## Effect of Staphylococcus aureus V8 protease on the conditioned medium of human HaCaT keratinocytes (rows 1–147 of 294)

HaCaT keratinocyte monolayers in serum-free medium were exposed to recombinant V8 protease for 24 h, and the medium was compared with that of vehicle-treated cells. V8, also called SspA, is a glutamyl endopeptidase secreted by Staphylococcus aureus. It damages keratinocyte layers and is implicated in skin barrier breakdown in atopic dermatitis.

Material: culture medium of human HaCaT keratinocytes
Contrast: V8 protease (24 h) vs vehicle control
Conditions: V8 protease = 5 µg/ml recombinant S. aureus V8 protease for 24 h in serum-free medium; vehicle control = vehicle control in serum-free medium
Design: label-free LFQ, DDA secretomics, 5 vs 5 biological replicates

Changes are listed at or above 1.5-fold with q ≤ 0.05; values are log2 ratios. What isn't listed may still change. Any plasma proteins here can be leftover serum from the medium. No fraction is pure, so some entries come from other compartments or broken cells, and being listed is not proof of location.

Of 1127 proteins tested, 145 were higher and 149 lower in “V8 protease” than in “vehicle control”.

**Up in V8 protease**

| symbol | protein | log2 ratio | consistent replicates |
| --- | --- | --- | --- |
| RAB1B/RAB1C | Ras-related protein Rab-1B | +3.9 | 5/5 |
| TNC | Tenascin | +3.8 | 5/5 |
| DPM1 | Dolichol-phosphate mannosyltransferase subunit 1 | +2.7 | 2/2 |
| FUBP3 | Far upstream element-binding protein 3 | +2.5 | 5/5 |
| ATP2A2 | Sarcoplasmic/endoplasmic reticulum calcium ATPase 2 | +2.5 | 3/3 |
| WNT10A | Protein Wnt-10a | +2.4 | 5/5 |
| CCN1 | CCN family member 1 | +2.1 | 5/5 |
| PLXNB2 | Plexin-B2 | +2.1 | 5/5 |
| GLG1 | Golgi apparatus protein 1 | +2.1 | 2/2 |
| ROBO1 | Roundabout homolog 1 | +2.1 | 4/4 |
| THSD4 | Thrombospondin type-1 domain-containing protein 4 | +2.1 | 4/5 |
| CD109 | CD109 antigen | +2.1 | 5/5 |
| SRPRB | Signal recognition particle receptor subunit beta | +2.1 | 5/5 |
| DDR1 | Epithelial discoidin domain-containing receptor 1 | +2.0 | 5/5 |
| CBR3 | Carbonyl reductase [NADPH] 3 | +2.0 | 4/4 |
| SHMT2 | Serine hydroxymethyltransferase, mitochondrial | +1.9 | 5/5 |
| COL17A1 | Collagen alpha-1(XVII) chain | +1.8 | 5/5 |
| KIF23 | Kinesin-like protein KIF23 | +1.8 | 2/2 |
| GSPT1/GSPT2 | Eukaryotic peptide chain release factor GTP-binding subunit ERF3A | +1.8 | 4/4 |
| SLC25A5/SLC25A6/SLC25A4 | ADP/ATP translocase 2 | +1.7 | 5/5 |
| CCT5 | T-complex protein 1 subunit epsilon | +1.7 | 5/5 |
| FASN | Fatty acid synthase | +1.7 | 2/2 |
| CGN | Cingulin | +1.7 | 4/4 |
| LYPD3 | Ly6/PLAUR domain-containing protein 3 | +1.7 | 5/5 |
| SEC13 | Protein SEC13 homolog | +1.6 | 3/3 |
| TNFRSF21 | Tumor necrosis factor receptor superfamily member 21 | +1.5 | 5/5 |
| FARSB | Phenylalanine--tRNA ligase beta subunit | +1.5 | 5/5 |
| PPP1R12A | Protein phosphatase 1 regulatory subunit 12A | +1.5 | 4/4 |
| IMPDH2 | Inosine-5'-monophosphate dehydrogenase 2 | +1.5 | 2/2 |
| KPNA4 | Importin subunit alpha-3 | +1.5 | 2/2 |
| ACOT7 | Cytosolic acyl coenzyme A thioester hydrolase | +1.5 | 5/5 |
| EHD1 | EH domain-containing protein 1 | +1.5 | 5/5 |
| NOP58 | Nucleolar protein 58 | +1.5 | 5/5 |
| SND1 | Staphylococcal nuclease domain-containing protein 1 | +1.5 | 4/4 |
| PFKP | ATP-dependent 6-phosphofructokinase, platelet type | +1.4 | 5/5 |
| IQGAP1 | Ras GTPase-activating-like protein IQGAP1 | +1.4 | 5/5 |
| APOE | Apolipoprotein E | +1.4 | 3/3 |
| ZYX | Zyxin | +1.4 | 4/4 |
| OTUB1 | Ubiquitin thioesterase OTUB1 | +1.3 | 5/5 |
| OSBP | Oxysterol-binding protein 1 | +1.3 | 5/5 |
| DYNLL1/DYNLL2 | Dynein light chain 1, cytoplasmic | +1.3 | 5/5 |
| GARS1 | Glycine--tRNA ligase | +1.3 | 4/4 |
| RALA/RALB | Ras-related protein Ral-A | +1.3 | 5/5 |
| TARS1 | Threonine--tRNA ligase 1, cytoplasmic | +1.3 | 3/3 |
| CTNND1 | Catenin delta-1 | +1.3 | 4/4 |
| PTK7 | Inactive tyrosine-protein kinase 7 | +1.3 | 5/5 |
| LFNG | Beta-1,3-N-acetylglucosaminyltransferase lunatic fringe | +1.3 | 5/5 |
| PAFAH1B1 | Platelet-activating factor acetylhydrolase IB subunit beta | +1.3 | 5/5 |
| SEMA3D | Semaphorin-3D | +1.3 | 5/5 |
| CBR1 | Carbonyl reductase [NADPH] 1 | +1.3 | 5/5 |
| RPSA | Small ribosomal subunit protein uS2 | +1.3 | 5/5 |
| H2AC21 | Histone H2A type 2-B | +1.2 | 5/5 |
| CNTN1 | Contactin-1 | +1.2 | 5/5 |
| FZD6 | Frizzled-6 | +1.2 | 4/4 |
| TCP1 | T-complex protein 1 subunit alpha | +1.2 | 5/5 |
| LUC7L2 | Putative RNA-binding protein Luc7-like 2 | +1.2 | 5/5 |
| POLR2A | DNA-directed RNA polymerase II subunit RPB1 | +1.2 | 3/3 |
| NUP50 | Nuclear pore complex protein Nup50 | +1.2 | 3/3 |
| VEGFA | Vascular endothelial growth factor A, long form | +1.2 | 4/4 |
| ZC3HAV1 | Zinc finger CCCH-type antiviral protein 1 | +1.2 | 5/5 |
| PSMC2 | 26S proteasome regulatory subunit 7 | +1.2 | 5/5 |
| H2AZ2/H2AZ1 | Histone H2A.V | +1.2 | 5/5 |
| GAPDH | Glyceraldehyde-3-phosphate dehydrogenase | +1.2 | 5/5 |
| SAMD9 | Sterile alpha motif domain-containing protein 9 | +1.1 | 5/5 |
| RHOA/RHOC | Transforming protein RhoA | +1.1 | 5/5 |

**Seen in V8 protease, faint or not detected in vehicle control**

| gene | protein name | replicates detected |
| --- | --- | --- |
| DNM2 | Dynamin-2 | 5/5 |
| AMOT | Angiomotin | 4/5 |
| CHD4/CHD5 | Chromodomain-helicase-DNA-binding protein 4 | 5/5 |
| TNFSF10 | Tumor necrosis factor ligand superfamily member 10 | 4/5 |
| ETFB | Electron transfer flavoprotein subunit beta | 5/5 |
| DYNC1H1 | Cytoplasmic dynein 1 heavy chain 1 | 5/5 |
| SDHB | Succinate dehydrogenase [ubiquinone] iron-sulfur subunit, mitochondrial | 5/5 |
| AK4 | Adenylate kinase 4, mitochondrial | 5/5 |

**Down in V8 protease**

| gene name | protein name | log2 ratio | consistent replicates |
| --- | --- | --- | --- |
| NUCB2 | Nucleobindin-2 | -6.3 | 2/2 |
| LUZP2 | Leucine zipper protein 2 | -4.8 | 3/3 |
| SDC4 | Syndecan-4 | -4.6 | 4/4 |
| SERBP1 | SERPINE1 mRNA-binding protein 1 | -4.5 | 5/5 |
| FN1 | Fibronectin | -4.4 | 2/2 |
| CACYBP | Calcyclin-binding protein | -4.0 | 4/4 |
| BCAP31 | B-cell receptor-associated protein 31 | -3.9 | 3/3 |
| CAV1 | Caveolin-1 | -3.9 | 4/4 |
| EIF3G | Eukaryotic translation initiation factor 3 subunit G | -3.8 | 3/3 |
| IVL | Involucrin | -3.7 | 4/4 |
| SNCG | Gamma-synuclein | -3.7 | 3/3 |
| FKBP3 | Peptidyl-prolyl cis-trans isomerase FKBP3 | -3.7 | 4/4 |
| HDGF | Hepatoma-derived growth factor | -3.5 | 5/5 |
| CFB | Complement factor B | -3.5 | 3/3 |
| NUCB1 | Nucleobindin-1 | -3.5 | 5/5 |
| RDX | Radixin | -3.4 | 2/2 |
| BAG3 | BAG family molecular chaperone regulator 3 | -3.4 | 2/2 |
| LASP1 | LIM and SH3 domain protein 1 | -3.0 | 5/5 |
| PLTP | Phospholipid transfer protein | -3.0 | 3/3 |
| LRRFIP1 | Leucine-rich repeat flightless-interacting protein 1 | -3.0 | 5/5 |
| MSN | Moesin | -2.8 | 5/5 |
| MYH14 | Myosin-14 | -2.8 | 4/4 |
| SERPINB7 | Serpin B7 | -2.8 | 5/5 |
| TMSB4X | Thymosin beta-4 | -2.8 | 5/5 |
| PRNP | Major prion protein | -2.8 | 4/4 |
| LIMA1 | LIM domain and actin-binding protein 1 | -2.7 | 4/4 |
| TMSB10 | Thymosin beta-10 | -2.7 | 5/5 |
| FABP5 | Fatty acid-binding protein 5 | -2.6 | 5/5 |
| TPM3 | Tropomyosin alpha-3 chain | -2.6 | 4/4 |
| LMNB2 | Lamin-B2 | -2.6 | 5/5 |
| SEPTIN11 | Septin-11 | -2.6 | 5/5 |
| COTL1 | Coactosin-like protein | -2.6 | 5/5 |
| MYL12A/MYL12B | Myosin regulatory light chain 12A | -2.6 | 3/3 |
| NUDT5 | ADP-sugar pyrophosphatase | -2.5 | 4/4 |
| SDF4 | 45 kDa calcium-binding protein | -2.5 | 5/5 |
| NASP | Nuclear autoantigenic sperm protein | -2.5 | 5/5 |
| KTN1 | Kinectin | -2.5 | 5/5 |
| PFDN1 | Prefoldin subunit 1 | -2.4 | 4/4 |
| PSME1 | Proteasome activator complex subunit 1 | -2.4 | 5/5 |
| ALYREF | THO complex subunit 4 | -2.4 | 5/5 |
| SNRPD1 | Small nuclear ribonucleoprotein Sm D1 | -2.3 | 5/5 |
| ACAT2 | Acetyl-CoA acetyltransferase, cytosolic | -2.2 | 2/2 |
| EIF1AX | Eukaryotic translation initiation factor 1A, X-chromosomal | -2.2 | 2/2 |
| H3-7 | Histone H3-7 | -2.2 | 4/4 |
| GNPTG | N-acetylglucosamine-1-phosphotransferase subunit gamma | -2.2 | 2/2 |
| TJP2 | Tight junction protein 2 | -2.2 | 5/5 |
| PCSK5 | Proprotein convertase subtilisin/kexin type 5 | -2.2 | 5/5 |
| PSMB4 | Proteasome subunit beta type-4 | -2.1 | 4/4 |
| FTH1 | Ferritin heavy chain | -2.0 | 5/5 |
| CHMP4B | Charged multivesicular body protein 4b | -2.0 | 3/3 |
| TAF15 | TATA-binding protein-associated factor 2N | -2.0 | 5/5 |
| MKI67 | Proliferation marker protein Ki-67 | -2.0 | 5/5 |
| PDAP1 | 28 kDa heat- and acid-stable phosphoprotein | -1.9 | 5/5 |
| CFH | Complement factor H | -1.9 | 5/5 |
| API5 | Apoptosis inhibitor 5 | -1.9 | 4/4 |
| STMN1 | Stathmin | -1.9 | 5/5 |
| TPM1 | Tropomyosin alpha-1 chain | -1.9 | 2/2 |
| DBNL | Drebrin-like protein | -1.9 | 3/3 |
| LTBP4 | Latent-transforming growth factor beta-binding protein 4 | -1.9 | 5/5 |
| DNAJC8 | DnaJ homolog subfamily C member 8 | -1.9 | 5/5 |
| FSTL1 | Follistatin-related protein 1 | -1.8 | 5/5 |
| CD9 | CD9 antigen | -1.8 | 3/3 |
| HPRT1 | Hypoxanthine-guanine phosphoribosyltransferase | -1.8 | 5/5 |
| UBE2L3/UBE2L5 | Ubiquitin-conjugating enzyme E2 L3 | -1.8 | 4/4 |
| PPL | Periplakin | -1.8 | 5/5 |
| S100A9 | Protein S100-A9 | -1.7 | 4/5 |

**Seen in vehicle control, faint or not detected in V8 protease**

| symbol | description | replicates detected |
| --- | --- | --- |
| EIF4H | Eukaryotic translation initiation factor 4H | 5/5 |
| SECTM1 | Secreted and transmembrane protein 1 | 5/5 |
| TWSG1 | Twisted gastrulation protein homolog 1 | 5/5 |
| IGFBP2 | Insulin-like growth factor-binding protein 2 | 5/5 |
| SAA1 | Serum amyloid A-1 protein | 5/5 |
| ACIN1 | Apoptotic chromatin condensation inducer in the nucleus | 5/5 |
| HARS1 | Histidine--tRNA ligase, cytoplasmic | 5/5 |
| MBTPS1 | Membrane-bound transcription factor site-1 protease | 4/5 |

The protease acts directly on proteins in the medium, so many decreases, such as involucrin, caveolin-1, syndecan-4, fibronectin and moesin, probably reflect digestion rather than reduced release. Surface and matrix proteins including tenascin, DDR1, CD109, collagen XVII, CCN1 and LYPD3 are higher, consistent with cleavage from the cell layer. The rise in intracellular enzymes and chaperones fits the damage that V8 causes to the monolayer.